## LOC103639475 Vicilin-like seed storage protein in Zea mays

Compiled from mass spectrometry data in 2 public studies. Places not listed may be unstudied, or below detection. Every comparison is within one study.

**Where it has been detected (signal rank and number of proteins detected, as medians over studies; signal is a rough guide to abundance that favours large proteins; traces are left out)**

* callus | no. 370 of 1100 (1 study)
* embryo | no. 890 of 1700 (1 study)

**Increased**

* mature zygotic embryos of maize Tuxpeño VS-535 vs immature zygotic embryos of maize Tuxpeño VS-535; mature embryo vs immature embryo: 36× (n=3)
* leaves of popcorn maize seedlings of the osmotic-tolerant inbred line 1824-2; PEG osmotic stress vs control in tolerant line: 4.4× (n=3)
* leaves of popcorn maize seedlings of the osmotic-sensitive inbred line 1877-3; PEG osmotic stress vs control in sensitive line: 8.2× (n=3)

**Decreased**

* callus induced in culture from mature zygotic embryos of maize Tuxpeño VS-535 vs mature zygotic embryos of maize Tuxpeño VS-535; callus induced from mature embryo (one month) vs mature embryo: 11× (n=3)